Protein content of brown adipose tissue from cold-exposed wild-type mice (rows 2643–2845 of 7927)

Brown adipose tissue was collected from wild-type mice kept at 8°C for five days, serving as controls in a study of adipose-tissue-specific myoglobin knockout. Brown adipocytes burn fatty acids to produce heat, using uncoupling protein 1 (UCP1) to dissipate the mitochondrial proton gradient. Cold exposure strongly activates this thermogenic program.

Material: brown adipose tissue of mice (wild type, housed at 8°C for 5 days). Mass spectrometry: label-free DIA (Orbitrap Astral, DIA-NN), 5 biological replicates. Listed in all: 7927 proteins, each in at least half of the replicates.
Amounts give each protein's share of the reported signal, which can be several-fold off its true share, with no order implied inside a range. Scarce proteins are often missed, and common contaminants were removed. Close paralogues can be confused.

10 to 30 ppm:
Abcf2 (ATP-binding cassette sub-family F member 2) [Q99LE6]; Abhd10 (Palmitoyl-protein thioesterase ABHD10, mitochondrial) [Q6PE15]; Abhd4 ((Lyso)-N-acylphosphatidylethanolamine lipase) [Q8VD66]; Abi1 (Abl interactor 1) [Q8CBW3]; Acot8 (Acyl-coenzyme A thioesterase 8) [P58137]; Acox3 (Peroxisomal acyl-coenzyme A oxidase 3) [Q9EPL9]; Actn2 (Alpha-actinin-2) [Q9JI91]; Ado (2-aminoethanethiol dioxygenase) [Q6PDY2]; Adprs (ADP-ribosylhydrolase ARH3) [Q8CG72]; Agfg1 (Arf-GAP domain and FG repeat-containing protein 1) [Q8K2K6]; Ambp (Protein AMBP) [Q07456]; Amdhd2 (N-acetylglucosamine-6-phosphate deacetylase) [Q8JZV7]; Ap1s1 (AP-1 complex subunit sigma-1A) [P61967]; Appl1 (DCC-interacting protein 13-alpha) [Q8K3H0]; Arhgap25 (Rho GTPase-activating protein 25) [Q8BYW1]; Arhgef1 (Rho guanine nucleotide exchange factor 1) [Q61210].
Arhgef40 (Rho guanine nucleotide exchange factor 40) [Q3UPH7]; Armc6 (Armadillo repeat-containing protein 6) [Q8BNU0]; As3mt (Arsenite methyltransferase) [Q91WU5]; Aspscr1 (Tether containing UBX domain for GLUT4) [Q8VBT9]; Atg7 (Ubiquitin-like modifier-activating enzyme ATG7) [Q9D906]; Atp6ap1 (V-type proton ATPase subunit S1) [Q9R1Q9]; Bcap29 (B-cell receptor-associated protein 29) [Q61334]; C1qb (Complement C1q subcomponent subunit B) [P14106]; C8g (Complement component C8 gamma chain) [Q8VCG4]; Casp8 (Caspase-8) [O89110]; Ccs (Copper chaperone for superoxide dismutase) [Q9WU84]; Cdc73 (Parafibromin) [Q8JZM7]; Chmp1a (Charged multivesicular body protein 1a) [Q921W0]; Chmp1b1 (Charged multivesicular body protein 1B1) [Q99LU0]; Ckap5 (Cytoskeleton-associated protein 5) [A2AGT5]; Clta (Clathrin light chain A) [O08585].
Cmtm4 (CKLF-like MARVEL transmembrane domain-containing protein 4) [Q8CJ61]; Crkl (Crk-like protein) [P47941]; Csnk2b (Casein kinase II subunit beta) [P67871]; Ctr9 (RNA polymerase-associated protein CTR9 homolog) [Q62018]; Cttnbp2nl (CTTNBP2 N-terminal-like protein) [Q99LJ0]; Dek (Protein DEK) [Q7TNV0]; Des (Desmin) [P31001]; Diaph1 (Protein diaphanous homolog 1) [O08808]; Dnajc8 (DnaJ homolog subfamily C member 8) [Q6NZB0]; Dnlz (DNL-type zinc finger protein) [Q9D113]; Dock6 (Dedicator of cytokinesis protein 6) [Q8VDR9]; Ebf2 (Transcription factor COE2) [O08792]; Ecpas (Proteasome adapter and scaffold protein ECM29) [Q6PDI5]; Edf1 (Endothelial differentiation-related factor 1) [Q9JMG1]; Eef1a2 (Elongation factor 1-alpha 2) [P62631]; Eepd1 (Endonuclease/exonuclease/phosphatase family domain-containing protein 1) [Q3TGW2].
Efnb1 (Ephrin-B1) [P52795]; Egln1 (Egl nine homolog 1) [Q91YE3]; Emc3 (ER membrane protein complex subunit 3) [Q99KI3]; Exoc3 (Exocyst complex component 3) [Q6KAR6]; F10 (Coagulation factor X) [O88947]; Fam98b (Protein FAM98B) [Q80VD1]; Farp1 (FERM, ARHGEF and pleckstrin domain-containing protein 1) [F8VPU2]; G6pc3 (Glucose-6-phosphatase 3) [Q6NSQ9]; Gaa (Lysosomal alpha-glucosidase) [P70699]; Gbp7 (Guanylate-binding protein 7) [Q91Z40]; Gclm (Glutamate--cysteine ligase regulatory subunit) [O09172]; Gnb4 (Guanine nucleotide-binding protein subunit beta-4) [P29387]; Golga3 (Golgin subfamily A member 3) [P55937]; Gpx7 (Glutathione peroxidase 7) [Q99LJ6]; Grb2 (Growth factor receptor-bound protein 2) [Q60631]; Gripap1 (GRIP1-associated protein 1) [Q8VD04].
Gsta3 (Glutathione S-transferase A3) [P30115]; Gucy1b1 (Guanylate cyclase soluble subunit beta-1) [O54865]; Hdhd5 (Haloacid dehalogenase-like hydrolase domain-containing 5) [Q91WM2]; Hip1 (Huntingtin-interacting protein 1) [Q8VD75]; Hmox1 (Heme oxygenase 1) [P14901]; Hnmt (Histamine N-methyltransferase) [Q91VF2]; Inpp5a (Inositol polyphosphate-5-phosphatase A) [Q7TNC9]; Insr (Insulin receptor) [P15208]; Itih5 (Inter-alpha-trypsin inhibitor heavy chain H5) [Q8BJD1]; Klc4 (Kinesin light chain 4) [Q9DBS5]; Klhl9 (Kelch-like protein 9) [Q6ZPT1]; Kpna1 (Importin subunit alpha-5) [Q60960]; Kpna6 (Importin subunit alpha-7) [O35345]; Lrrfip2 (Leucine-rich repeat flightless-interacting protein 2) [Q91WK0]; Lsm14a (Protein LSM14 homolog A) [Q8K2F8]; Ltbp4 (Latent-transforming growth factor beta-binding protein 4) [Q8K4G1].
Lzic (Protein LZIC) [Q8K3C3]; Man2a1 (Alpha-mannosidase 2) [P27046]; Map3k20 (Mitogen-activated protein kinase kinase kinase 20) [Q9ESL4]; Mapkapk2 (MAP kinase-activated protein kinase 2) [P49138]; Mark3 (MAP/microtubule affinity-regulating kinase 3) [Q03141]; Mars2 (Methionine--tRNA ligase, mitochondrial) [Q499X9]; Mboat7 (Membrane-bound acylglycerophosphatidylinositol O-acyltransferase MBOAT7) [Q8CHK3]; Mcm2 (DNA replication licensing factor MCM2) [P97310]; Mcu (Calcium uniporter protein, mitochondrial) [Q3UMR5]; Mettl26 (Methyltransferase-like 26) [Q9DCS2]; Mff (Mitochondrial fission factor) [Q6PCP5]; Micu1 (Calcium uptake protein 1, mitochondrial) [Q8VCX5]; Mocs3 (Adenylyltransferase and sulfurtransferase MOCS3) [A2BDX3]; Mpdz (Multiple PDZ domain protein) [Q8VBX6]; Mpv17l2 (Mpv17-like protein 2) [Q8VIK2]; Mrpl12 (Large ribosomal subunit protein bL12m) [Q9DB15].
Mrpl16 (Large ribosomal subunit protein uL16m) [Q99N93]; Mrpl33 (Large ribosomal subunit protein bL33m) [Q9CQP0]; Mrpl54 (Large ribosomal subunit protein mL54) [Q9CPW3]; Mta2 (Metastasis-associated protein MTA2) [Q9R190]; Mthfs (5-formyltetrahydrofolate cyclo-ligase) [Q9D110]; Mtpap (Poly(A) RNA polymerase, mitochondrial) [Q9D0D3]; Mtpn (Myotrophin) [P62774]; Myh10 (Myosin-10) [Q61879]; Naa10 (N-alpha-acetyltransferase 10) [Q9QY36]; Nae1 (NEDD8-activating enzyme E1 regulatory subunit) [Q8VBW6]; Nagpa (N-acetylglucosamine-1-phosphodiester alpha-N-acetylglucosaminidase) [Q8BJ48]; Napg (Gamma-soluble NSF attachment protein) [Q9CWZ7]; Naprt (Nicotinate phosphoribosyltransferase) [Q8CC86]; Nars2 (Asparaginyl-tRNA synthetase) [Q8BGV0]; Nectin2 (Nectin-2) [P32507]; Nefm (Neurofilament medium polypeptide) [P08553].
Nmi (N-myc-interactor) [O35309]; Noct (Nocturnin) [O35710]; Nucks1 (Nuclear ubiquitous casein and cyclin-dependent kinase substrate 1) [Q80XU3]; Nudt21 (Cleavage and polyadenylation specificity factor subunit 5) [Q9CQF3]; Nxt2 (NTF2-related export protein 2) [Q3UNA4]; Ostc (Oligosaccharyltransferase complex subunit OSTC) [Q78XF5]; Pals2 (Protein PALS2) [Q9JLB0]; Pcnp (PEST proteolytic signal-containing nuclear protein) [Q6P8I4]; Pctp (Phosphatidylcholine transfer protein) [P53808]; Pdcd2 (Programmed cell death protein 2) [P46718]; Phf5a (PHD finger-like domain-containing protein 5A) [P83870]; Phkb (Phosphorylase b kinase regulatory subunit beta) [Q7TSH2]; Phlda3 (Pleckstrin homology-like domain family A member 3) [Q9WV95]; Pigt (GPI-anchor transamidase component PIGT) [Q8BXQ2]; Pin1 (Peptidyl-prolyl cis-trans isomerase NIMA-interacting 1) [Q9QUR7]; Plgrkt (Plasminogen receptor (KT)) [Q9D3P8].
Plod3 (Multifunctional procollagen lysine hydroxylase and glycosyltransferase LH3) [Q9R0E1]; Pnkd (Probable thioesterase PNKD) [Q69ZP3]; Pofut1 (GDP-fucose protein O-fucosyltransferase 1) [Q91ZW2]; Ppic (Peptidyl-prolyl cis-trans isomerase C) [P30412]; Ppp1cc (Serine/threonine-protein phosphatase PP1-gamma catalytic subunit) [P63087]; Ppp1r12a (Protein phosphatase 1 regulatory subunit 12A) [Q9DBR7]; Ppp6r3 (Serine/threonine-protein phosphatase 6 regulatory subunit 3) [Q922D4]; Prune1 (Exopolyphosphatase PRUNE1) [Q8BIW1]; Ptcd1 (Pentatricopeptide repeat-containing protein 1, mitochondrial) [Q8C2E4]; Pym1 (Partner of Y14 and mago) [Q8CHP5]; Rabgap1 (Rab GTPase-activating protein 1) [A2AWA9]; Rabggta (Geranylgeranyl transferase type-2 subunit alpha) [Q9JHK4]; Rabif (Guanine nucleotide exchange factor MSS4) [Q91X96]; Rangap1 (Ran GTPase-activating protein 1) [P46061]; Raver1 (Ribonucleoprotein PTB-binding 1) [Q9CW46]; Rbm25 (RNA-binding protein 25) [B2RY56].
Rbmx (RNA-binding motif protein, X chromosome) [Q9WV02]; Rcc2 (Protein RCC2) [Q8BK67]; Renbp (N-acylglucosamine 2-epimerase) [P82343]; Retreg3 (Reticulophagy regulator 3) [Q9CQV4]; Rfk (Riboflavin kinase) [Q8CFV9]; Rpl37 (Large ribosomal subunit protein eL37) [Q9D823]; Safb (Scaffold attachment factor B1) [D3YXK2]; Sap18 (Histone deacetylase complex subunit SAP18) [O55128]; Scfd2 (Sec1 family domain-containing protein 2) [Q8BTY8]; Sdhaf3 (Succinate dehydrogenase assembly factor 3, mitochondrial) [Q8BQU3]; Septin10 (Septin-10) [Q8C650]; Sgta (Small glutamine-rich tetratricopeptide repeat-containing protein alpha) [Q8BJU0]; Sirt3 (NAD-dependent protein deacetylase sirtuin-3) [Q8R104]; Slc25a46 (Mitochondrial outer membrane protein SLC25A46) [Q9CQS4]; Slc30a9 (Proton-coupled zinc antiporter SLC30A9, mitochondrial) [Q5IRJ6]; Slc33a1 (Acetyl-coenzyme A transporter 1) [Q99J27].
Slc44a2 (Choline transporter-like protein 2) [Q8BY89]; Slfn5 (Schlafen family member 5) [Q8CBA2]; Smarca5 (SWI/SNF-related matrix-associated actin-dependent regulator of chromatin subfamily A member 5) [Q91ZW3]; Smarcd2 (SWI/SNF-related matrix-associated actin-dependent regulator of chromatin subfamily D member 2) [Q99JR8]; Snca (Alpha-synuclein) [O55042]; Sparcl1 (SPARC-like protein 1) [P70663]; Stard7 (StAR-related lipid transfer protein 7, mitochondrial) [Q8R1R3]; Stat5a (Signal transducer and activator of transcription 5A) [P42230]; Stk10 (Serine/threonine-protein kinase 10) [O55098]; Strn4 (Striatin-4) [P58404]; Stx8 (Syntaxin-8) [O88983]; Supt6h (Transcription elongation factor SPT6) [Q62383]; Svep1 (Sushi, von Willebrand factor type A, EGF and pentraxin domain-containing protein 1) [A2AVA0]; Tacc1 (Transforming acidic coiled-coil-containing protein 1) [Q6Y685]; Tbc1d15 (TBC1 domain family member 15) [Q9CXF4]; Thoc5 (THO complex subunit 5 homolog) [Q8BKT7].
Timm8b (Mitochondrial import inner membrane translocase subunit Tim8 B) [P62077]; Tinagl1 (Tubulointerstitial nephritis antigen-like) [Q99JR5]; Tmem141 (Transmembrane protein 141) [A2AJB2]; Tmf1 (TATA element modulatory factor) [B9EKI3]; Top1 (DNA topoisomerase 1) [Q04750]; Trappc1 (Trafficking protein particle complex subunit 1) [Q5NCF2]; Trappc13 (Trafficking protein particle complex subunit 13) [Q3TIR1]; Trappc4 (Trafficking protein particle complex subunit 4) [Q9ES56]; Trub1 (Pseudouridylate synthase TRUB1) [Q8C0D0]; Tstd3 (Thiosulfate sulfurtransferase/rhodanese-like domain-containing protein 3) [Q9D0B5]; Txndc17 (Thioredoxin domain-containing protein 17) [Q9CQM5]; Ube3c (Ubiquitin-protein ligase E3C) [Q80U95]; Ufl1 (E3 UFM1-protein ligase 1) [Q8CCJ3]; Upp1 (Uridine phosphorylase 1) [P52624]; Uqcc5 (Ubiquinol-cytochrome c reductase complex assembly factor 5) [Q8C1Q6]; Use1 (Vesicle transport protein USE1) [Q9CQ56].
Usp7 (Ubiquitin carboxyl-terminal hydrolase 7) [Q6A4J8]; Uvrag (UV radiation resistance-associated protein) [Q8K245]; Vamp8 (Vesicle-associated membrane protein 8) [O70404]; Vbp1 (Prefoldin subunit 3) [P61759]; Vkorc1l1 (Vitamin K epoxide reductase complex subunit 1-like protein 1) [Q6TEK5]; Vldlr (Very low-density lipoprotein receptor) [P98156]; Vps18 (Vacuolar protein sorting-associated protein 18 homolog) [Q8R307]; Wars2 (Tryptophan--tRNA ligase, mitochondrial) [Q9CYK1]; Wdr73 (Integrator complex assembly factor WDR73) [Q9CWR1]; Wipi2 (WD repeat domain phosphoinositide-interacting protein 2) [Q80W47]; Yme1l1 (ATP-dependent zinc metalloprotease YME1L1) [O88967].